Proteins captured with biotin-tagged RPN11 after in situ photo-crosslinking of human HCT116 colon carcinoma cells

RPN11 (PSMD14) is the deubiquitinase of the 26S proteasome's regulatory particle lid. Here it was given a biotinylation tag at its endogenous locus by CRISPR knock-in in HCT116 cells. Live cells were treated with the amine-reactive, UV-activatable crosslinker SDA and irradiated to trap transient contacts, then lysed, and biotinylated complexes were captured on streptavidin beads. Untagged wild-type HCT116 cells, crosslinked and processed the same way, serve as the background control.

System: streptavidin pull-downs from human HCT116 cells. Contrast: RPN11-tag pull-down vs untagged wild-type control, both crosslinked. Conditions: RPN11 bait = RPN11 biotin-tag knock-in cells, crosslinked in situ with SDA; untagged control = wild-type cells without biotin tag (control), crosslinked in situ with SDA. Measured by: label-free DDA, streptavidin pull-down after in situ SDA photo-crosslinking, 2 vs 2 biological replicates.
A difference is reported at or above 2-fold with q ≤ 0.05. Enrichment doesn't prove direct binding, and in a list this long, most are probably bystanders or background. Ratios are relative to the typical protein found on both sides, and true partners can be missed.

Of 1216 proteins compared, 314 were enriched.

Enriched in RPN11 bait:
Symbol	Protein	Fold	Consistent replicates	q
PSMC6	26S proteasome regulatory subunit 10B	500x	2/2	4e-08
PSMB4	Proteasome subunit beta type-4	390x	2/2	4e-08
PSMC4	26S proteasome regulatory subunit 6B	390x	2/2	4e-08
PSMA6	Proteasome subunit alpha type-6	350x	2/2	4e-08
PSMD4	26S proteasome non-ATPase regulatory subunit 4	350x	2/2	4e-08
PSMD3	26S proteasome non-ATPase regulatory subunit 3	340x	2/2	4e-08
PSMC3	26S proteasome regulatory subunit 6A	330x	2/2	4e-08
PSMD1	26S proteasome non-ATPase regulatory subunit 1	300x	2/2	4e-08
PSMD14	26S proteasome non-ATPase regulatory subunit 14	290x	2/2	4e-08
PSMB5	Proteasome subunit beta type-5	270x	2/2	4e-08
PSMD8	26S proteasome non-ATPase regulatory subunit 8	260x	2/2	4e-08
PSMD13	26S proteasome non-ATPase regulatory subunit 13	260x	2/2	4e-08
ADRM1	Proteasomal ubiquitin receptor ADRM1	250x	2/2	5e-08
PSMD12	26S proteasome non-ATPase regulatory subunit 12	240x	2/2	4e-08
PSMA1	Proteasome subunit alpha type-1	210x	2/2	4e-08
PSMA7	Proteasome subunit alpha type-7	210x	2/2	4e-08
PSMD11	26S proteasome non-ATPase regulatory subunit 11	210x	2/2	7e-08
STUB1	E3 ubiquitin-protein ligase CHIP	200x	2/2	7e-08
PSMC1	26S proteasome regulatory subunit 4	200x	2/2	7e-08
PSMC5	26S proteasome regulatory subunit 8	200x	2/2	2e-07
PSMA2	Proteasome subunit alpha type-2	180x	2/2	4e-08
PSMD7	26S proteasome non-ATPase regulatory subunit 7	180x	2/2	7e-08
PSMC2	26S proteasome regulatory subunit 7	160x	2/2	7e-08
PSMA4	Proteasome subunit alpha type-4	160x	2/2	4e-08
PSMD2	26S proteasome non-ATPase regulatory subunit 2	160x	2/2	4e-08
PSMB6	Proteasome subunit beta type-6	140x	2/2	5e-08
PSMA3	Proteasome subunit alpha type-3	130x	2/2	1e-07
PSMB7	Proteasome subunit beta type-7	130x	2/2	5e-08
PSMD6	26S proteasome non-ATPase regulatory subunit 6	130x	2/2	5e-08
PSMB1	Proteasome subunit beta type-1	120x	2/2	7e-08
UCHL5	Ubiquitin carboxyl-terminal hydrolase isozyme L5	100x	2/2	7e-08
PSMB2	Proteasome subunit beta type-2	93x	2/2	1e-06
PSMB3	Proteasome subunit beta type-3	92x	2/2	2e-07
PSMD9	26S proteasome non-ATPase regulatory subunit 9	88x	2/2	8e-08
PSMA5	Proteasome subunit alpha type-5	70x	2/2	1e-07
UBQLN1	Ubiquilin-1	48x	2/2	2e-07
UBE3A	Ubiquitin-protein ligase E3A	45x	2/2	2e-07
PSMD10	26S proteasome non-ATPase regulatory subunit 10	42x	2/2	3e-07
PSMD5	26S proteasome non-ATPase regulatory subunit 5	30x	2/2	4e-07
USP14	Ubiquitin carboxyl-terminal hydrolase 14	29x	2/2	2e-06
RAD23B	UV excision repair protein RAD23 homolog B	26x	2/2	4e-07
KRT19	Keratin, type I cytoskeletal 19	25x	2/2	1e-05
PSME2	Proteasome activator complex subunit 2	24x	2/2	9e-07
KRT18	Keratin, type I cytoskeletal 18	24x	2/2	2e-05
UBQLN4	Ubiquilin-4	22x	2/2	8e-06
PSME1	Proteasome activator complex subunit 1	20x	2/2	1e-06
RNF213	E3 ubiquitin-protein ligase RNF213	19x	2/2	3e-05
UBE3C	Ubiquitin-protein ligase E3C	18x	2/2	2e-06
LMNA	Prelamin-A/C	17x	2/2	1e-05
KRT8	Keratin, type II cytoskeletal 8	16x	2/2	1e-05
GTF2F2	General transcription factor IIF subunit 2	16x	2/2	1e-05
RAD23A	UV excision repair protein RAD23 homolog A	13x	2/2	6e-06
TXNL1	Thioredoxin-like protein 1	13x	2/2	1e-06
UTP4	U3 small nucleolar RNA-associated protein 4 homolog	12x	2/2	1e-05
PLEC	Plectin	11x	2/2	2e-05
PSMF1	Proteasome inhibitor PI31 subunit	11x	2/2	2e-06
MATR3	Matrin-3	11x	2/2	3e-05
DIS3	Exosome complex exonuclease RRP44	11x	2/2	3e-05
SDCBP	Syntenin-1	10x	2/2	6e-06
MKI67	Proliferation marker protein Ki-67	9.7x	2/2	2e-05
PSME4	Proteasome activator complex subunit 4	9.6x	2/2	4e-06
DCTPP1	dCTP pyrophosphatase 1	7.9x	2/2	4e-06
NEDD8	Ubiquitin-like protein NEDD8	7.8x	2/2	0.0001
NUMA1	Nuclear mitotic apparatus protein 1	7.8x	2/2	1e-05
UBTF	Nucleolar transcription factor 1	7.3x	2/2	3e-05
TMPO	Lamina-associated polypeptide 2, isoform alpha	7.3x	2/2	7e-05
RANBP9	Ran-binding protein 9	7.1x	2/2	3e-05
USP15	Ubiquitin carboxyl-terminal hydrolase 15	6.6x	2/2	1e-05
RRS1	Ribosome biogenesis regulatory protein homolog	6.3x	2/2	6e-05
RNF126	E3 ubiquitin-protein ligase RNF126	6.2x	2/2	2e-05
WDR26	WD repeat-containing protein 26	6.1x	2/2	8e-05
SMARCC2	SWI/SNF complex subunit SMARCC2	5.7x	2/2	7e-05
PPID	Peptidyl-prolyl cis-trans isomerase D	5.7x	2/2	0.0001
TCOF1	Treacle protein	5.7x	2/2	6e-05
ZFR	Zinc finger RNA-binding protein	5.6x	2/2	6e-05
SRI	Sorcin	5.6x	2/2	2e-05
ECPAS	Proteasome adapter and scaffold protein ECM29	5.4x	2/2	1e-05
HERC2	E3 ubiquitin-protein ligase HERC2	5.3x	2/2	3e-05
KPNA1	Importin subunit alpha-5	5.2x	2/2	8e-05
POP1	Ribonucleases P/MRP protein subunit POP1	5.2x	2/2	0.0001
SMARCC1	SWI/SNF complex subunit SMARCC1	5.2x	2/2	3e-05
PPL	Periplakin	5x	2/2	0.0003
GTPBP4	GTP-binding protein 4	5x	2/2	0.0003
PDCD11	Protein RRP5 homolog	5x	2/2	0.0002
NOP2	28S rRNA (cytosine(4447)-C(5))-methyltransferase	4.9x	2/2	0.0001
SPTBN1	Spectrin beta chain, non-erythrocytic 1	4.7x	2/2	7e-05
TCAF1	TRPM8 channel-associated factor 1	4.7x	2/2	2e-05
RPS27A	Ubiquitin-ribosomal protein eS31 fusion protein	4.7x	2/2	1e-05
POLR2A	DNA-directed RNA polymerase II subunit RPB1	4.6x	2/2	6e-05
PARP1	Poly [ADP-ribose] polymerase 1	4.6x	2/2	2e-05
DDX54	ATP-dependent RNA helicase DDX54	4.6x	2/2	0.0002
EBNA1BP2	Probable rRNA-processing protein EBP2	4.6x	2/2	0.002
WDR12	Ribosome biogenesis protein WDR12	4.5x	2/2	0.0002
MTA2	Metastasis-associated protein MTA2	4.4x	2/2	6e-05
CCAR2	Cell cycle and apoptosis regulator protein 2	4.4x	2/2	3e-05
UBFD1	Ubiquitin domain-containing protein UBFD1	4.4x	2/2	5e-05
RALY	RNA-binding protein Raly	4.4x	2/2	0.0002
SMC1A	Structural maintenance of chromosomes protein 1A	4.4x	2/2	4e-05
TRIM28	Transcription intermediary factor 1-beta	4.4x	2/2	2e-05
SPTAN1	Spectrin alpha chain, non-erythrocytic 1	4.3x	2/2	0.002
CDC5L	Cell division cycle 5-like protein	4.3x	2/2	0.0005
RRP12	RRP12-like protein	4.3x	2/2	0.0002
XRN2	5'-3' exoribonuclease 2	4.2x	2/2	4e-05
SMU1	WD40 repeat-containing protein SMU1	4.2x	2/2	8e-05
PSME3	Proteasome activator complex subunit 3	4.2x	2/2	2e-05
SPAG9	C-Jun-amino-terminal kinase-interacting protein 4	4.1x	2/2	0.0003
NEURL4	Neuralized-like protein 4	4.1x	2/2	0.0003
THRAP3	Thyroid hormone receptor-associated protein 3	4.1x	2/2	0.0001
HPRT1	Hypoxanthine-guanine phosphoribosyltransferase	4x	2/2	0.0001
HEATR1	HEAT repeat-containing protein 1	4x	2/2	0.001
NOP16	Nucleolar protein 16	4x	2/2	0.008
CPSF1	Cleavage and polyadenylation specificity factor subunit 1	4x	2/2	0.0002
PRDX2	Peroxiredoxin-2	4x	2/2	3e-05
SNU13	NHP2-like protein 1	3.9x	2/2	0.0005
BCLAF1	Bcl-2-associated transcription factor 1	3.9x	2/2	0.0002
CSTF2	Cleavage stimulation factor subunit 2	3.9x	2/2	0.0001
SART1	U4/U6.U5 tri-snRNP-associated protein 1	3.8x	2/2	8e-05
TRAFD1	TRAF-type zinc finger domain-containing protein 1	3.8x	2/2	0.0001
PDLIM5	PDZ and LIM domain protein 5	3.8x	2/2	3e-05
RPS20	Small ribosomal subunit protein uS10	3.8x	2/2	4e-05
RBM25	RNA-binding protein 25	3.8x	2/2	0.0005
DNMT1	DNA (cytosine-5)-methyltransferase 1	3.7x	2/2	8e-05
TKT	Transketolase	3.7x	2/2	0.0001
S100A4	Protein S100-A4	3.7x	2/2	0.0002
NOLC1	Nucleolar and coiled-body phosphoprotein 1	3.7x	2/2	4e-05
PAPSS1	Bifunctional 3'-phosphoadenosine 5'-phosphosulfate synthase 1	3.6x	2/2	0.009
PES1	Pescadillo homolog	3.6x	2/2	0.0005
GSN	Gelsolin	3.5x	2/2	0.0004
MAEA	E3 ubiquitin-protein transferase MAEA	3.5x	2/2	0.0007
SF3B2	Splicing factor 3B subunit 2	3.4x	2/2	7e-05
CNBP	CCHC-type zinc finger nucleic acid binding protein	3.4x	2/2	0.003
TPR	Nucleoprotein TPR	3.4x	2/2	0.0005
PRDX1	Peroxiredoxin-1	3.4x	2/2	3e-05
GTF2I	General transcription factor II-I	3.4x	2/2	0.0005
HNRNPC	Heterogeneous nuclear ribonucleoproteins C1/C2	3.4x	2/2	0.0004
TPI1	Triosephosphate isomerase	3.4x	2/2	0.001
LASP1	LIM and SH3 domain protein 1	3.4x	2/2	4e-05
LIMA1	LIM domain and actin-binding protein 1	3.3x	2/2	0.0005
SMARCE1	SWI/SNF-related matrix-associated actin-dependent regulator of chromatin subfamily E member 1	3.3x	2/2	0.0003
SMARCA4	SWI/SNF-related matrix-associated actin-dependent regulator of chromatin subfamily A member 4	3.3x	2/2	0.0002
ANXA1	Annexin A1	3.2x	2/2	6e-05
SERPINB1	Leukocyte elastase inhibitor	3.2x	2/2	0.0003
BOP1	Ribosome biogenesis protein BOP1	3.2x	2/2	0.0005
CAST	Calpastatin	3.2x	2/2	0.0009
NAT10	RNA cytidine acetyltransferase	3.2x	2/2	0.0003
HDGFL2	Hepatoma-derived growth factor-related protein 2	3.1x	2/2	0.0003
SFN	14-3-3 protein sigma	3.1x	2/2	6e-05
MAPK1	Mitogen-activated protein kinase 1	3.1x	2/2	6e-05
SRRM2	Serine/arginine repetitive matrix protein 2	3.1x	2/2	0.001
TES	Testin	3.1x	2/2	8e-05
UBE2I	SUMO-conjugating enzyme UBC9	3x	2/2	8e-05
DBN1	Drebrin	3x	2/2	0.0004
SERPINB6	Serpin B6	3x	2/2	0.001
EMG1	Ribosomal RNA small subunit methyltransferase NEP1	3x	2/2	0.0003
EIF2A	Eukaryotic translation initiation factor 2A	3x	2/2	0.0002
DDX23	Probable ATP-dependent RNA helicase DDX23	3x	2/2	0.0007
TBL3	Transducin beta-like protein 3	3x	2/2	0.0005
WDR18	WD repeat-containing protein 18	2.9x	2/2	0.001
ACIN1	Apoptotic chromatin condensation inducer in the nucleus	2.9x	2/2	0.0009
U2SURP	U2 snRNP-associated SURP motif-containing protein	2.9x	2/2	0.0006
CHD4	Chromodomain-helicase-DNA-binding protein 4	2.9x	2/2	0.0002
BAG6	Large proline-rich protein BAG6	2.9x	2/2	0.0001
MCMBP	Mini-chromosome maintenance complex-binding protein	2.9x	2/2	0.0002
CTBP2	C-terminal-binding protein 2	2.9x	2/2	0.0003
BRIX1	Ribosome biogenesis protein BRX1 homolog	2.8x	2/2	0.0006
DDX24	ATP-dependent RNA helicase DDX24	2.8x	2/2	0.002
HINT1	Adenosine 5'-monophosphoramidase HINT1	2.8x	2/2	0.0003
MYBBP1A	Myb-binding protein 1A	2.8x	2/2	0.0004
SFPQ	Splicing factor, proline- and glutamine-rich	2.8x	2/2	0.0007
CHTOP	Chromatin target of PRMT1 protein	2.8x	2/2	0.003
CSTF1	Cleavage stimulation factor subunit 1	2.8x	2/2	0.0003
RBBP4	Histone-binding protein RBBP4	2.7x	2/2	0.0001
BYSL	Bystin	2.7x	2/2	0.0004
H3-3A	Histone H3.3	2.7x	2/2	0.0003
SPATS2L	SPATS2-like protein	2.7x	2/2	0.0009
WRNIP1	ATPase WRNIP1	2.7x	2/2	0.0002
SRSF9	Serine/arginine-rich splicing factor 9	2.7x	2/2	0.003
PRPF19	Pre-mRNA-processing factor 19	2.7x	2/2	0.0001
SUMO1	Small ubiquitin-related modifier 1	2.7x	2/2	0.0003
HNRNPL	Heterogeneous nuclear ribonucleoprotein L	2.6x	2/2	0.0003
SMARCA5	SWI/SNF-related matrix-associated actin-dependent regulator of chromatin subfamily A member 5	2.6x	2/2	0.0003
ZYX	Zyxin	2.6x	2/2	0.002
UBL4A	Ubiquitin-like protein 4A	2.5x	2/2	0.0003
KPNA2	Importin subunit alpha-1	2.5x	2/2	0.0003
SCRIB	Protein scribble homolog	2.5x	2/2	0.01
BOLA2	BolA-like protein 2	2.5x	2/2	0.002
KPNA3	Importin subunit alpha-4	2.5x	2/2	0.0003
DDX18	ATP-dependent RNA helicase DDX18	2.5x	2/2	0.001
PHF6	PHD finger protein 6	2.5x	2/2	0.001
PSPC1	Paraspeckle component 1	2.5x	2/2	0.001
VCP	Transitional endoplasmic reticulum ATPase	2.5x	2/2	0.0003
ITPR3	Inositol 1,4,5-trisphosphate-gated calcium channel ITPR3	2.5x	2/2	0.0007
RBM10	RNA-binding protein 10	2.5x	2/2	0.006
NONO	Non-POU domain-containing octamer-binding protein	2.4x	2/2	0.0003
CMBL	Carboxymethylenebutenolidase homolog	2.4x	2/2	0.0007
CRABP2	Cellular retinoic acid-binding protein 2	2.4x	2/2	0.0008
NUP93	Nuclear pore complex protein Nup93	2.4x	2/2	0.0006
PRPF8	Pre-mRNA-processing-splicing factor 8	2.4x	2/2	0.0003
SQSTM1	Sequestosome-1	2.4x	2/2	0.0003
HUWE1	E3 ubiquitin-protein ligase HUWE1	2.4x	2/2	0.0004
NUP160	Nuclear pore complex protein Nup160	2.3x	2/2	0.02
PFN2	Profilin-2	2.3x	2/2	0.0004
ERH	Enhancer of rudimentary homolog	2.3x	2/2	0.005
RFC4	Replication factor C subunit 4	2.3x	2/2	0.0003
DUT	Deoxyuridine 5'-triphosphate nucleotidohydrolase, mitochondrial	2.3x	2/2	0.001
EIF5	Eukaryotic translation initiation factor 5	2.3x	2/2	0.0008
TPM3	Tropomyosin alpha-3 chain	2.3x	2/2	0.0002
SEC61B	Protein transport protein Sec61 subunit beta	2.3x	2/2	0.0003
ZNF185	Zinc finger protein 185	2.3x	2/2	0.0007
ILF3	Interleukin enhancer-binding factor 3	2.3x	2/2	0.0008
TOP1	DNA topoisomerase 1	2.3x	2/2	0.0006
CUL1	Cullin-1	2.3x	2/2	0.0004
PFKP	ATP-dependent 6-phosphofructokinase, platelet type	2.3x	2/2	0.03
HNRNPH1	Heterogeneous nuclear ribonucleoprotein H	2.2x	2/2	0.0002
SF3A1	Splicing factor 3A subunit 1	2.2x	2/2	0.0006
LGALS1	Galectin-1	2.2x	2/2	0.0004
SSRP1	FACT complex subunit SSRP1	2.2x	2/2	0.0005
NUP155	Nuclear pore complex protein Nup155	2.2x	2/2	0.0007
API5	Apoptosis inhibitor 5	2.2x	2/2	0.001
CD2BP2	CD2 antigen cytoplasmic tail-binding protein 2	2.2x	2/2	0.006
RTCB	RNA-splicing ligase RtcB homolog	2.2x	2/2	0.002
CUL3	Cullin-3	2.2x	2/2	0.003
PEBP1	Phosphatidylethanolamine-binding protein 1	2.2x	2/2	0.0004
ACTN4	Alpha-actinin-4	2.2x	2/2	0.002
NFXL1	NF-X1-type zinc finger protein NFXL1	2.1x	2/2	0.002
DSP	Desmoplakin	2.1x	2/2	0.003
EFTUD2	116 kDa U5 small nuclear ribonucleoprotein component	2.1x	2/2	0.0003
DDX47	Probable ATP-dependent RNA helicase DDX47	2.1x	2/2	0.01
CACYBP	Calcyclin-binding protein	2.1x	2/2	0.002
DCAF7	DDB1- and CUL4-associated factor 7	2.1x	2/2	0.001
RBBP7	Histone-binding protein RBBP7	2.1x	2/2	0.0005
RBM4	RNA-binding protein 4	2.1x	2/2	0.003
RBMX	RNA-binding motif protein, X chromosome	2.1x	2/2	0.006
TNPO3	Transportin-3	2.1x	2/2	0.002
SAFB	Scaffold attachment factor B1	2.1x	2/2	0.007
TCERG1	Transcription elongation regulator 1	2.1x	2/2	0.002
UHRF1	E3 ubiquitin-protein ligase UHRF1	2.1x	2/2	0.002
SF3A3	Splicing factor 3A subunit 3	2.1x	2/2	0.004
VTA1	Vacuolar protein sorting-associated protein VTA1 homolog	2.1x	2/2	0.0004
NSUN2	RNA cytosine C(5)-methyltransferase NSUN2	2.1x	2/2	0.001
RFC5	Replication factor C subunit 5	2.1x	2/2	0.001
HNRNPD	Heterogeneous nuclear ribonucleoprotein D0	2.1x	2/2	0.0004
MBNL1	Muscleblind-like protein 1	2.1x	2/2	0.0008
CBX3	Chromobox protein homolog 3	2.1x	2/2	0.001
SF3B1	Splicing factor 3B subunit 1	2.1x	2/2	0.0004
HNRNPUL2	Heterogeneous nuclear ribonucleoprotein U-like protein 2	2x	2/2	0.0009
EXOSC2	Exosome complex component RRP4	2x	2/2	0.003
TBCB	Tubulin-folding cofactor B	2x	2/2	0.001
CDC73	Parafibromin	2x	2/2	0.002
ARHGAP18	Rho GTPase-activating protein 18	2x	2/2	0.002
SERPINB9	Serpin B9	2x	2/2	0.002
PCNP	PEST proteolytic signal-containing nuclear protein	2x	2/2	0.001

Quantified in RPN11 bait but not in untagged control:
Gene name	Protein name	Replicates detected
RBM12B	RNA-binding protein 12B	2/2
PSMB9	Proteasome subunit beta type-9	2/2
UBR2	E3 ubiquitin-protein ligase UBR2	2/2
PAAF1	Proteasomal ATPase-associated factor 1	2/2
ZC3H11A	Zinc finger CCCH domain-containing protein 11A	2/2
PITHD1	PITH domain-containing protein 1	2/2
LMNB1	Lamin-B1	2/2
DDI2	Protein DDI1 homolog 2	2/2
LMNB2	Lamin-B2	2/2
REX1BD	Required for excision 1-B domain-containing protein	2/2
ZFAND5	AN1-type zinc finger protein 5	2/2
SUMO2	Small ubiquitin-related modifier 2	2/2
UBLCP1	Ubiquitin-like domain-containing CTD phosphatase 1	2/2
UBR5	E3 ubiquitin-protein ligase UBR5	2/2
PSMB10	Proteasome subunit beta type-10	2/2
TCP11L1	T-complex protein 11-like protein 1	2/2
CWC22	Pre-mRNA-splicing factor CWC22 homolog	2/2
SEM1	26S proteasome complex subunit SEM1	2/2
SMCHD1	Structural maintenance of chromosomes flexible hinge domain-containing protein 1	2/2
APOL2	Apolipoprotein L2	2/2
UBR7	Putative E3 ubiquitin-protein ligase UBR7	2/2
SON	Protein SON	2/2
NOL10	Nucleolar protein 10	2/2
PTPN2	Tyrosine-protein phosphatase non-receptor type 2	2/2
SLTM	SAFB-like transcription modulator	2/2
ZFAND6	AN1-type zinc finger protein 6	2/2
CCDC92	Coiled-coil domain-containing protein 92	2/2
HLTF	Helicase-like transcription factor	2/2
USP38	Ubiquitin carboxyl-terminal hydrolase 38	2/2
FBXO7	F-box only protein 7	2/2
RPS6KA4	Ribosomal protein S6 kinase alpha-4	2/2
UTP18	U3 small nucleolar RNA-associated protein 18 homolog	2/2
SYMPK	Symplekin	2/2
ZFAND3	AN1-type zinc finger protein 3	2/2
RING1	E3 ubiquitin-protein ligase RING1	2/2
SNW1	SNW domain-containing protein 1	2/2
MFAP1	Microfibrillar-associated protein 1	2/2
KRR1	KRR1 small subunit processome component homolog	2/2
SELENOK	Selenoprotein K	2/2
BMS1	Ribosome biogenesis protein BMS1 homolog	2/2
DCAF13	DDB1- and CUL4-associated factor 13	2/2
RPF2	Ribosome production factor 2 homolog	2/2
BAG1	BAG family molecular chaperone regulator 1	2/2
GRN	Progranulin	2/2
WDR46	WD repeat-containing protein 46	2/2
UTP14A	U3 small nucleolar RNA-associated protein 14 homolog A	2/2
DNTTIP2	Deoxynucleotidyltransferase terminal-interacting protein 2	2/2
TCP11L2	T-complex protein 11-like protein 2	2/2
SH2D4A	SH2 domain-containing protein 4A	2/2
NUP50	Nuclear pore complex protein Nup50	2/2
DDX56	Probable ATP-dependent RNA helicase DDX56	2/2
SPOUT1	28S rRNA (uridine-N(3))-methyltransferase	2/2
RNF114	E3 ubiquitin-protein ligase RNF114	2/2
NGDN	Neuroguidin	2/2
ARID1A	AT-rich interactive domain-containing protein 1A	2/2
EVPL	Envoplakin	2/2
GATAD2B	Transcriptional repressor p66-beta	2/2
NUP153	Nuclear pore complex protein Nup153	2/2
DDX52	Probable ATP-dependent RNA helicase DDX52	2/2
PELP1	Proline-, glutamic acid- and leucine-rich protein 1	2/2
NIP7	60S ribosome subunit biogenesis protein NIP7 homolog	2/2
MTA1	Metastasis-associated protein MTA1	2/2

Many subunits of the 20S core (PSMA and PSMB) and of the 19S regulatory particle (PSMC ATPases and PSMD subunits, including ADRM1) are strongly enriched with the bait. Known proteasome-associated factors also co-purify, including the inhibitor PI31 (PSMF1) and the ubiquitin ligase CHIP (STUB1), both strongly enriched. PAAF1, ZFAND5, UBLCP1, DDI2, PITHD1, the ubiquitin ligase UBR2 and the immunoproteasome subunit PSMB9 were detected only with the bait. Weaker hits such as lamins, SUMO2 and nucleolar proteins may reflect crosslinking to nearby abundant proteins rather than direct proteasome binding.